Title: XP_005664048.1 nucleosome assembly protein 1-like 1 isoform X1, Sus scrofa

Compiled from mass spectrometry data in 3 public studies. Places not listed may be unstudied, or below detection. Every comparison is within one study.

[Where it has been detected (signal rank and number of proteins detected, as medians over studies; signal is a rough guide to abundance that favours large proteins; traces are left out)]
muscle satellite cells — rank 330 of 2700 (1 study)
skeletal muscle — rank 700 of 1800 (2 studies, 610 to 800)
triceps brachii muscle — rank 620 of 950 (1 study)
biceps femoris muscle — rank 630 of 910 (1 study)
heart — rank 940 of 1700 (1 study)

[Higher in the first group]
skeletal muscle of domestic pigs; DMD exon 52 deletion vs wild type, younger than 1 week: 1.9-fold (n=4)